== YP_874420.1 (iron-sulfur cluster formation ABC transporter ATP-binding subunit (chloroplast)) in Phaeodactylum tricornutum ==

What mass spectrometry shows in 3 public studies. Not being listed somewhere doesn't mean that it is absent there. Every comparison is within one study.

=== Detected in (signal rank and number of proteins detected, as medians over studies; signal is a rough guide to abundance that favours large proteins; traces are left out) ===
- cultured cells (Phaeodactylum tricornutum with Marinobacter sp.)	#360 of 4300 (1 study)
- cultured cells (Phaeodactylum tricornutum with Rhodophyticola sp.)	#380 of 4600 (1 study)
- cultured cells	#760 of 3800 (3 studies, 320 to 890)